Title: Aromatic amino acid aminotransferase (pat), Mycolicibacterium smegmatis

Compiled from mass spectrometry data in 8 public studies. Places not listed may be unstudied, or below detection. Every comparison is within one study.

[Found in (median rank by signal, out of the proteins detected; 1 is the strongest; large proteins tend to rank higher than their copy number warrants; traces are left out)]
* cultured cells; #320 of 2800 (7 studies, 240 to 710)

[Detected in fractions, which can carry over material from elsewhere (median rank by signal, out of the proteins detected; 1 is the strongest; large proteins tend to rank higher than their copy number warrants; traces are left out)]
* cultured cells, soluble fraction; #190 of 1600 (1 study)
* cultured cells, ribosomes; #870 of 3100 (1 study)